Protein content of Pseudomonas aeruginosa PA14 grown in LB medium (1 to 427 of 1710)

Whole-cell proteins were measured by label-free mass spectrometry in wild-type Pseudomonas aeruginosa PA14, an opportunistic human pathogen, grown in rich LB medium. The strain served as the reference for a study of TrhP and TrhO, the enzymes that hydroxylate uridine at the wobble position of selected tRNAs.

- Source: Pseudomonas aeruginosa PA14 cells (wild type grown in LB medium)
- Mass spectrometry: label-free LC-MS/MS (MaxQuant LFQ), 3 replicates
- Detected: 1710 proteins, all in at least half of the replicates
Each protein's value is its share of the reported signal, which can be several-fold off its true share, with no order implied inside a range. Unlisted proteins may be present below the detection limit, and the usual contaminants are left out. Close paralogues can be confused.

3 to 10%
symbol	protein name
tuf1	Elongation factor Tu

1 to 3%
gene or accession	name
atpA	ATP synthase subunit alpha
dnaK	Chaperone protein DnaK
groEL	Chaperonin GroEL
PA14_08820	
PA14_23330	
rpoB	DNA-directed RNA polymerase subunit beta
rpoC	DNA-directed RNA polymerase subunit beta'
tsf	Elongation factor Ts

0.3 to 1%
gene or accession	name
atpD	ATP synthase subunit beta
efp	Elongation factor P
groES	Co-chaperonin GroES
guaA	GMP synthase [glutamine-hydrolyzing]
icd	Isocitrate dehydrogenase [NADP]
infB	Translation initiation factor IF-2
ndk	Nucleoside diphosphate kinase
PA14_15310	
PA14_18690	
PA14_21220	UspA domain-containing protein
PA14_30180	
PA14_41210	
PA14_41470	
PA14_43850	
PA14_43940	
PA14_43970	
PA14_44010	
PA14_44030	
PA14_58730	
PA14_60190	
PA14_62690	Osmotically-inducible protein Y
PA14_62910	
PA14_66290	
PA14_66310	
pnp	Polyribonucleotide nucleotidyltransferase
purA	Adenylosuccinate synthetase
rplA	Large ribosomal subunit protein uL1
rplB	Large ribosomal subunit protein uL2
rplC	Large ribosomal subunit protein uL3
rplD	Large ribosomal subunit protein uL4
rplE	Large ribosomal subunit protein uL5
rplF	Large ribosomal subunit protein uL6
rplI	Large ribosomal subunit protein bL9
rplJ	Large ribosomal subunit protein uL10
rplK	Large ribosomal subunit protein uL11
rplL	Large ribosomal subunit protein bL12
rplM	Large ribosomal subunit protein uL13
rplN	Large ribosomal subunit protein uL14
rplP	Large ribosomal subunit protein uL16
rplQ	Large ribosomal subunit protein bL17
rplR	Large ribosomal subunit protein uL18
rplS	Large ribosomal subunit protein bL19
rplU	Large ribosomal subunit protein bL21
rplV	Large ribosomal subunit protein uL22
rplW	Large ribosomal subunit protein uL23
rplY	Large ribosomal subunit protein bL25
rpmA	Large ribosomal subunit protein bL27
rpmB	Large ribosomal subunit protein bL28
rpoA	DNA-directed RNA polymerase subunit alpha
rpsB	Small ribosomal subunit protein uS2
rpsC	Small ribosomal subunit protein uS3
rpsD	Small ribosomal subunit protein uS4
rpsE	Small ribosomal subunit protein uS5
rpsG	Small ribosomal subunit protein uS7
rpsH	Small ribosomal subunit protein uS8
rpsI	Small ribosomal subunit protein uS9
rpsJ	Small ribosomal subunit protein uS10
rpsK	Small ribosomal subunit protein uS11
rpsM	Small ribosomal subunit protein uS13
rpsO	Small ribosomal subunit protein uS15
rpsR	Small ribosomal subunit protein bS18
rpsS	Small ribosomal subunit protein uS19
rpsU	Small ribosomal subunit protein bS21
sucC	Succinate--CoA ligase [ADP-forming] subunit beta
tig	Trigger factor

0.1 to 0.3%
id	name
accA	Acetyl-coenzyme A carboxylase carboxyl transferase subunit alpha
adk	Adenylate kinase
ahcY	Adenosylhomocysteinase
ahpC	Alkyl hydroperoxide reductase C
alaS	Alanine--tRNA ligase
argS	Arginine--tRNA ligase
aspS	Aspartate--tRNA(Asp/Asn) ligase
atpF	ATP synthase subunit b
atpG	ATP synthase gamma chain
dnaJ	Chaperone protein DnaJ
eno	Enolase
fabV	Enoyl-[acyl-carrier-protein] reductase [NADH]
frr	Ribosome-recycling factor
gap2	Glyceraldehyde-3-phosphate dehydrogenase-like protein
glnS	Glutamine--tRNA ligase
glyS	Glycine--tRNA ligase beta subunit
grpE	Protein GrpE
hslU	ATP-dependent protease ATPase subunit HslU
ileS	Isoleucine--tRNA ligase
ilvC	Ketol-acid reductoisomerase (NADP(+))
iscS	Cysteine desulfurase IscS
leuS	Leucine--tRNA ligase
lldD	L-lactate dehydrogenase
lpxC	UDP-3-O-acyl-N-acetylglucosamine deacetylase
lysS	Lysine--tRNA ligase
metG	Methionine--tRNA ligase
metK	S-adenosylmethionine synthase
murA	UDP-N-acetylglucosamine 1-carboxyvinyltransferase
nuoC	NADH-quinone oxidoreductase subunit C/D
PA14_00020	
PA14_00050	
PA14_03430	
PA14_03450	
PA14_05530	
PA14_05550	
PA14_05560	
PA14_05960	
PA14_07130	
PA14_07230	
PA14_07520	
PA14_08710	
PA14_11690	
PA14_14440	
PA14_14610	
PA14_14630	
PA14_14680	
PA14_15740	
PA14_16950	
PA14_17170	
PA14_20140	
PA14_21175	Putative ABC-type phosphate/phosphonate transport system, periplasmic component
PA14_21760	
PA14_21820	Peptidyl-prolyl cis-trans isomerase
PA14_23260	
PA14_23370	
PA14_23500	
PA14_24445	
PA14_25110	
PA14_25560	
PA14_25650	
PA14_25660	
PA14_25690	
PA14_25860	
PA14_25880	
PA14_27370	
PA14_28660	
PA14_28710	
PA14_29590	Putative transcriptional regulator
PA14_29940	
PA14_31810	
PA14_41190	
PA14_41220	
PA14_41390	
PA14_44000	
PA14_44020	
PA14_44070	
PA14_44380	
PA14_44400	
PA14_49460	
PA14_49470	
PA14_50290	
PA14_50740	Glycine zipper 2TM domain-containing protein
PA14_51710	
PA14_51830	Probable dna-binding stress protein
PA14_54170	
PA14_54390	
PA14_56070	
PA14_56240	
PA14_56300	
PA14_56780	
PA14_56830	
PA14_57275	
PA14_57540	Putative cytochrome c1
PA14_57690	Z-ring associated protein G
PA14_58150	
PA14_60800	
PA14_60890	
PA14_61770	
PA14_61820	
PA14_61990	Chromosome partitioning protein ParA
PA14_62770	
PA14_62900	
PA14_64110	
PA14_66170	Putative carbamoyltransferase
PA14_66680	
PA14_67560	
PA14_68330	
PA14_68360	Putative beta-ketoacyl synthase
PA14_68400	
PA14_68710	
PA14_69190	
PA14_69200	
PA14_70180	
PA14_70480	Putative endoribonuclease L-PSP
PA14_71650	
pckA	Phosphoenolpyruvate carboxykinase (ATP)
pgk	Phosphoglycerate kinase
pheS	Phenylalanine--tRNA ligase alpha subunit
ppsA	Phosphoenolpyruvate synthase
proS	Proline--tRNA ligase
pyrG	CTP synthase
rdgC	Recombination-associated protein RdgC
rplO	Large ribosomal subunit protein uL15
rplT	Large ribosomal subunit protein bL20
rplX	Large ribosomal subunit protein uL24
rpmE	Large ribosomal subunit protein bL31
rpmF	Large ribosomal subunit protein bL32
rpsF	Small ribosomal subunit protein bS6
rpsL	Small ribosomal subunit protein uS12
rpsQ	Small ribosomal subunit protein uS17
secA	Protein translocase subunit SecA
thrS	Threonine--tRNA ligase

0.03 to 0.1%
id	protein name
accD	Acetyl-coenzyme A carboxylase carboxyl transferase subunit beta
algC	Phosphomannomutase/phosphoglucomutase
argG	Argininosuccinate synthase
argH	Argininosuccinate lyase
atpB	ATP synthase subunit a
atpC	ATP synthase epsilon chain
atpH	ATP synthase subunit delta
betB	Betaine aldehyde dehydrogenase
clpX	ATP-dependent Clp protease ATP-binding subunit ClpX
cysS	Cysteine--tRNA ligase
dapB	4-hydroxy-tetrahydrodipicolinate reductase
der	GTPase Der
dnaA	Chromosomal replication initiator protein DnaA
dsbA	Thiol:disulfide interchange protein DsbA
dxs	1-deoxy-D-xylulose-5-phosphate synthase
fabA	3-hydroxydecanoyl-[acyl-carrier-protein] dehydratase
fabB	3-oxoacyl-[acyl-carrier-protein] synthase 1
fabZ	3-hydroxyacyl-[acyl-carrier-protein] dehydratase FabZ
fadB	Fatty acid oxidation complex subunit alpha
fbp	Fructose-1,6-bisphosphatase class 1
fimV	Motility hub protein FimV
fmt	Methionyl-tRNA formyltransferase
gatA	Glutamyl-tRNA(Gln) amidotransferase subunit A
gatB	Aspartyl/glutamyl-tRNA(Asn/Gln) amidotransferase subunit B
glcB	Malate synthase G
glmM	Phosphoglucosamine mutase
glmU	Bifunctional protein GlmU
gltX	Glutamate--tRNA ligase
glyQ	Glycine--tRNA ligase alpha subunit
gpmI	2,3-bisphosphoglycerate-independent phosphoglycerate mutase
hemL	Glutamate-1-semialdehyde 2,1-aminomutase
hisA	1-(5-phosphoribosyl)-5-[(5-phosphoribosylamino)methylideneamino] imidazole-4-carboxamide isomerase
hisS	Histidine--tRNA ligase
hisZ	ATP phosphoribosyltransferase regulatory subunit
hscA	Chaperone protein HscA homolog
hslV	ATP-dependent protease subunit HslV
ispG	4-hydroxy-3-methylbut-2-en-1-yl diphosphate synthase (flavodoxin)
kdsA	2-dehydro-3-deoxyphosphooctonate aldolase
lepA	Elongation factor 4
ligA	DNA ligase
lptD	LPS-assembly protein LptD
lpxA	Acyl-[acyl-carrier-protein]--UDP-N-acetylglucosamine O-acyltransferase
mutS	DNA mismatch repair protein MutS
nqrA	Na(+)-translocating NADH-quinone reductase subunit A
obg	GTPase Obg
opgG	Glucans biosynthesis protein G
PA14_00790	
PA14_01720	
PA14_01730	ADP/GDP-polyphosphate phosphotransferase
PA14_02020	Putative outer membrane porin
PA14_03800	
PA14_03900	
PA14_04110	
PA14_04140	D-2-hydroxyglutarate dehydrogenase
PA14_05330	
PA14_05360	
PA14_05390	
PA14_05510	UPF0312 protein PA14_05510
PA14_05540	
PA14_05590	
PA14_06600	3-methylmercaptopropionyl-CoA dehydrogenase
PA14_07680	
PA14_07760	
PA14_08560	
PA14_09050	
PA14_09180	
PA14_09200	
PA14_09400	
PA14_09630	3-methylmercaptopropionyl-CoA dehydrogenase
PA14_11270	
PA14_11340	
PA14_11420	
PA14_12100	
PA14_12210	
PA14_12900	Histone-like protein HU form N
PA14_14740	
PA14_14850	
PA14_14900	Ancillary SecYEG translocon subunit
PA14_14910	
PA14_15590	DEAD/DEAH-box helicase domain-containing protein
PA14_15960	
PA14_16070	
PA14_16090	
PA14_16360	Putative oxidase
PA14_16510	
PA14_17150	
PA14_17250	
PA14_17260	
PA14_17930	
PA14_18650	
PA14_19470	
PA14_20750	Putative chemotaxis signal transduction protein
PA14_21230	
PA14_21370	
PA14_21540	
PA14_22020	
PA14_22910	
PA14_23070	
PA14_23090	
PA14_23110	
PA14_23310	
PA14_23380	
PA14_23420	Putative zinc-binding dehydrogenase
PA14_23800	
PA14_23920	
PA14_24270	
PA14_25840	Electron transfer flavoprotein-ubiquinone oxidoreductase
PA14_29800	Putative chemotaxis transducer
PA14_29970	
PA14_30050	
PA14_30100	JmjC domain-containing protein
PA14_30110	
PA14_30230	
PA14_30800	Putative nitroreductase
PA14_34460	Putative alkylhydroperoxidase
PA14_34870	
PA14_40770	
PA14_41240	
PA14_41570	
PA14_41710	Putative membrain protein
PA14_42690	
PA14_44050	
PA14_44060	
PA14_44290	
PA14_45590	
PA14_46910	
PA14_49410	Probable cold-shock protein
PA14_50520	
PA14_51260	Putative lipoprotein
PA14_51270	
PA14_51420	
PA14_51690	
PA14_51720	
PA14_52580	
PA14_52720	
PA14_52790	
PA14_53000	Putative pterin-4-alpha-carbinolamine dehydratase
PA14_53010	
PA14_53200	DUF2059 domain-containing protein
PA14_54210	
PA14_55960	
PA14_56060	
PA14_56590	Putative universal stress protein
PA14_57050	2,3-dihydroxy-2,3-dihydro-p-cumate dehydrogenase
PA14_57210	
PA14_57290	
PA14_57480	Putative lipoprotein
PA14_57570	Ubiquinol-cytochrome c reductase iron-sulfur subunit
PA14_57650	
PA14_57670	
PA14_57710	
PA14_57780	
PA14_57840	
PA14_57900	3-deoxy-D-manno-octulosonate 8-phosphate phosphatase KdsC
PA14_57920	
PA14_57950	Ribosome hibernation promoting factor
PA14_58330	DUF541 domain-containing protein
PA14_60230	
PA14_60470	
PA14_60500	
PA14_61390	Putative lipoprotein
PA14_61460	
PA14_61650	
PA14_62000	
PA14_62160	
PA14_62230	Aminoglycoside phosphotransferase domain-containing protein
PA14_62860	
PA14_62880	
PA14_62930	
PA14_63020	
PA14_63100	D-lactate dehydrogenase (cytochrome)
PA14_63605	
PA14_63990	
PA14_64100	
PA14_64220	
PA14_65000	
PA14_65200	
PA14_65270	
PA14_65280	
PA14_66260	
PA14_66620	
PA14_66875	
PA14_67600	
PA14_67975	Putative outer membrane biogenesis protein
PA14_68170	
PA14_68340	
PA14_69430	
PA14_69670	
PA14_69810	
PA14_69970	
PA14_70140	
PA14_71720	
PA14_71890	
PA14_72460	
PA14_72490	
PA14_72640	Putative ABC transporter, periplasmic binding protein
PA14_73170	
PA14_73330	
panC	Pantothenate synthetase
pchE	Pyochelin synthetase PchE
pchF	Pyochelin synthetase PchF
pepA	Probable cytosol aminopeptidase
phzB2	Phenazine biosynthesis protein PhzB 2
prfC	Peptide chain release factor 3
proA	Gamma-glutamyl phosphate reductase
purC	Phosphoribosylaminoimidazole-succinocarboxamide synthase
purH	Bifunctional purine biosynthesis protein PurH
purM	Phosphoribosylformylglycinamidine cyclo-ligase
pyrE	Orotate phosphoribosyltransferase
pyrH	Uridylate kinase
recA	Protein RecA
ribH	6,7-dimethyl-8-ribityllumazine synthase
secB	Protein-export protein SecB
serS	Serine--tRNA ligase
spuD	Putrescine-binding periplasmic protein SpuD
sthA	Soluble pyridine nucleotide transhydrogenase
tal	Transaldolase
thiG	Thiazole synthase
truB	tRNA pseudouridine synthase B
ubiE	Ubiquinone/menaquinone biosynthesis C-methyltransferase UbiE
upp	Uracil phosphoribosyltransferase

The most abundant proteins are the translation machinery, elongation factors Tu and Ts and many ribosomal proteins, along with the RNA polymerase subunits. The chaperones GroEL, DnaK and trigger factor and the ATP synthase alpha and beta subunits also rank near the top, as expected for growing bacterial cells. Values are each protein's share of the total measured signal, not absolute amounts.